IMP (entries 1 to 196 of 393)

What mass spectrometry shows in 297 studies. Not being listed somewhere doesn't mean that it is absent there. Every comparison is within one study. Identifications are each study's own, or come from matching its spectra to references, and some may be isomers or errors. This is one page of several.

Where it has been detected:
* liver (Mus musculus) | 26 studies
* heart (Mus musculus) | 14 studies
* blood plasma (Homo sapiens) | 13 studies
* blood plasma (Mus musculus) | 11 studies
* infected red blood cells (Plasmodium falciparum with Homo sapiens) | 11 studies
* kidney (Mus musculus) | 9 studies
* K562 cells (Homo sapiens) | 7 studies
* blood serum (Mus musculus) | 7 studies
* gastrocnemius muscle (Mus musculus) | 6 studies
* red blood cells (Homo sapiens) | 5 studies
* lung (Mus musculus) | 5 studies
* bone marrow-derived macrophages (Mus musculus) | 5 studies
* brain (Mus musculus) | 5 studies
* spleen (Mus musculus) | 4 studies
* cultured cells (Synechococcus elongatus) | 4 studies
* cultured cells (Escherichia coli) | 3 studies
* liver (Homo sapiens) | 3 studies
* blood serum (Homo sapiens) | 3 studies
* HEK293 cells (Homo sapiens) | 3 studies
* brown adipose tissue (Mus musculus) | 3 studies
* skeletal muscle (Mus musculus) | 3 studies
* quadriceps muscle (Mus musculus) | 3 studies
* hippocampus (Mus musculus) | 3 studies
* hippocampus (Rattus norvegicus) | 3 studies
* liver (Rattus norvegicus) | 3 studies
* cultured cells (Saccharomyces cerevisiae) | 3 studies
* skeletal muscle (Bos taurus) | 2 studies
* larva (Danio rerio) | 2 studies
* liver (Danio rerio) | 2 studies
* HEK293T cells (Homo sapiens) | 2 studies
* A549 cells (Homo sapiens) | 2 studies
* blood (Homo sapiens) | 2 studies
* pancreas (Homo sapiens) | 2 studies
* induced neurons (Homo sapiens) | 2 studies
* skeletal muscle (Homo sapiens) | 2 studies
* platelets (Homo sapiens) | 2 studies
* xenograft tumor (Homo sapiens with Mus musculus) | 2 studies
* U2OS cells (Homo sapiens) | 2 studies
* SEM cells (Homo sapiens) | 2 studies
* bone marrow (Mus musculus) | 2 studies
* placenta (Mus musculus) | 2 studies
* RAW264.7 cells (Mus musculus) | 2 studies
* cecal contents (Mus musculus) | 2 studies
* CD8+ T cells (Mus musculus) | 2 studies
* cerebrospinal fluid (Mus musculus) | 2 studies
* CD4+ T cells (Mus musculus) | 2 studies
* red blood cells (Mus musculus) | 2 studies
* colon (Mus musculus) | 2 studies
* cerebral cortex (Mus musculus) | 2 studies
* retina (Mus musculus) | 2 studies
* small intestine (Mus musculus) | 2 studies
* frontal cortex (Mus musculus) | 2 studies
* right ventricle (Rattus norvegicus) | 2 studies
* cultured cells (Salmonella enterica) | 2 studies
* eggs (Aedes albopictus) | 1 study
* cultured cells (Ampelomyces sp.) | 1 study
* merozoites (Babesia divergens) | 1 study
* cultured cells (Bacillus subtilis) | 1 study
* whole animal (Caenorhabditis elegans) | 1 study
* L1 larva (Caenorhabditis elegans) | 1 study
* MDCK cells (Canis lupus familiaris) | 1 study
* embryo (Danio rerio) | 1 study
* brain (Danio rerio) | 1 study
* eye (Danio rerio) | 1 study
* fin (Danio rerio) | 1 study
* heart (Danio rerio) | 1 study
* intestine (Danio rerio) | 1 study
* muscle (Danio rerio) | 1 study
* blood serum (Danio rerio) | 1 study
* whole body (Drosophila melanogaster) | 1 study
* larva (Drosophila melanogaster) | 1 study
* head (Drosophila melanogaster) | 1 study
* whole body (Drosophila pseudoobscura) | 1 study
* whole body (Drosophila sechellia) | 1 study
* whole body (Drosophila simulans) | 1 study
* fruit (Eriobotrya japonica) | 1 study
* A549 cells (Homo sapiens with Rickettsia parkeri) | 1 study
* peripheral blood myeloid cells (Homo sapiens) | 1 study
* tumor-infiltrating myeloid cells (Homo sapiens) | 1 study
* colon (Homo sapiens) | 1 study
* SNU-668 cells (Homo sapiens) | 1 study
* sputum (Homo sapiens) | 1 study
* pluripotent stem cells (Homo sapiens) | 1 study
* pancreatic cyst fluid (Homo sapiens) | 1 study
* muscle (Homo sapiens) | 1 study
* HepG2 cells (Homo sapiens) | 1 study
* HTR-8/SVneo cells (Homo sapiens) | 1 study
* OVCAR-8 cells (Homo sapiens) | 1 study
* NCI/ADR-RES cells (Homo sapiens) | 1 study
* blood platelets (Homo sapiens) | 1 study
* HK-2 cells (Homo sapiens) | 1 study
* 786-O cells (Homo sapiens) | 1 study
* 786-M1A cells (Homo sapiens) | 1 study
* 786-M2A cells (Homo sapiens) | 1 study
* HOG cells (Homo sapiens) | 1 study
* brain organoids (Homo sapiens) | 1 study
* midbrain organoids (Homo sapiens) | 1 study
* neutrophils (Homo sapiens) | 1 study
* thyroid (Homo sapiens) | 1 study
* UOK262 cells (Homo sapiens) | 1 study
* left ventricle (Homo sapiens) | 1 study
* ICC21 cells (Homo sapiens) | 1 study
* prostate tumor xenograft (Homo sapiens with Mus musculus) | 1 study
* cerebrospinal fluid (Homo sapiens) | 1 study
* feces (Homo sapiens) | 1 study
* multiple myeloma cells (Homo sapiens) | 1 study
* peripheral blood mononuclear cells (Homo sapiens) | 1 study
* tumor-associated myeloid cells (Homo sapiens) | 1 study
* esophagus (Homo sapiens) | 1 study
* KURAMOCHI cells (Homo sapiens) | 1 study
* cortical organoids (Homo sapiens) | 1 study
* CD8 CAR-T cells (Homo sapiens) | 1 study
* primary tumor (Homo sapiens) | 1 study
* metastatic tumor (Homo sapiens) | 1 study
* skin-derived cells (Homo sapiens) | 1 study
* pulmonary artery smooth muscle cells (Homo sapiens) | 1 study
* MDA-MB-453 cells (Homo sapiens) | 1 study
* lymphoblastoid cells (Homo sapiens) | 1 study
* lung tumor (Homo sapiens) | 1 study
* MIA PaCa-2 cells (Homo sapiens) | 1 study
* red blood cells (Homo sapiens with Plasmodium falciparum) | 1 study
* CAR-T cells (Homo sapiens) | 1 study
* monocytes (Homo sapiens) | 1 study
* red blood cells (Homo sapiens with Babesia divergens) | 1 study
* natural killer cells (Homo sapiens) | 1 study
* IMR-90 cells (Homo sapiens) | 1 study
* A-498 cells (Homo sapiens) | 1 study
* UMRC-2 cells (Homo sapiens) | 1 study
* UMRC-6 cells (Homo sapiens) | 1 study
* clear cell renal cell carcinoma (Homo sapiens) | 1 study
* kidney (Homo sapiens) | 1 study
* cerebellum (Homo sapiens) | 1 study
* lymphoblastoid cell lines (Homo sapiens) | 1 study
* neural progenitor cells (Homo sapiens) | 1 study
* iPSC-derived forebrain neurons (Homo sapiens) | 1 study
* iPSC-derived forebrain excitatory neurons (Homo sapiens) | 1 study
* 143B cells (Homo sapiens) | 1 study
* 143B cells (Homo sapiens with Saccharomyces cerevisiae) | 1 study
* NALM-6 cells (Homo sapiens) | 1 study
* REH cells (Homo sapiens) | 1 study
* MDA-MB-231 cells (Homo sapiens) | 1 study
* PC-3 cells (Homo sapiens) | 1 study
* SEM cells from CNS (Homo sapiens) | 1 study
* glioma stem cells (Homo sapiens) | 1 study
* cecal contents (Mesocricetus auratus) | 1 study
* NIH-3T3 cells (Mus musculus) | 1 study
* RAW264.7 cells (Mus musculus with murine norovirus 1) | 1 study
* heart left ventricle (Mus musculus) | 1 study
* tumor interstitial fluid (Mus musculus) | 1 study
* blood (Mus musculus) | 1 study
* kidney cortex (Mus musculus) | 1 study
* soft tissue sarcoma (Mus musculus) | 1 study
* blood plasma (Mus musculus with Plasmodium chabaudi) | 1 study
* podocytes (Mus musculus) | 1 study
* heart ventricle (Mus musculus) | 1 study
* peritoneal macrophages (Mus musculus) | 1 study
* stress erythroid progenitors (Mus musculus) | 1 study
* duodenum (Mus musculus) | 1 study
* skeletal muscle (tibialis anterior) (Mus musculus) | 1 study
* skeletal muscle (upper arm) (Mus musculus) | 1 study
* hematopoietic stem and progenitor cells (Mus musculus) | 1 study
* tumor-infiltrating neutrophils (Mus musculus) | 1 study
* intestinal epithelial cells (Mus musculus) | 1 study
* Fh1fl/fl cells (Mus musculus) | 1 study
* Fh1-/- cells (Mus musculus) | 1 study
* kidney epithelial cells (Mus musculus) | 1 study
* mesenchymal stem cells (Mus musculus) | 1 study
* spleen B cells (Mus musculus) | 1 study
* hypothalamus neurons (Mus musculus) | 1 study
* lung airways (Mus musculus) | 1 study
* tumor-associated myeloid cells (Mus musculus) | 1 study
* blood CD8+ T cells (Mus musculus) | 1 study
* choroid plexus (Mus musculus) | 1 study
* peripheral blood mononuclear cells (Mus musculus) | 1 study
* dorsal root ganglion (Mus musculus) | 1 study
* cultured kidney cells (Mus musculus) | 1 study
* fetal brain (Mus musculus) | 1 study
* fetal heart (Mus musculus) | 1 study
* fetal liver (Mus musculus) | 1 study
* MEL cells (Mus musculus) | 1 study
* erythroid progenitor cells (Mus musculus) | 1 study
* cecum (Mus musculus) | 1 study
* embryonic liver (Mus musculus) | 1 study
* colon mucosa (Mus musculus) | 1 study
* extraocular muscle (Mus musculus) | 1 study
* CAR-T cells (Mus musculus) | 1 study
* bladder (Mus musculus) | 1 study
* pancreas (Mus musculus) | 1 study
* tongue (Mus musculus) | 1 study
* thymus (Mus musculus) | 1 study
* cortex (Mus musculus) | 1 study
* microglia (Mus musculus) | 1 study
* bone marrow-derived macrophages (Mus musculus with Escherichia coli) | 1 study
* Pfa1 cells (Mus musculus) | 1 study
* extensor digitorum longus muscle (Mus musculus) | 1 study
* soleus muscle (Mus musculus) | 1 study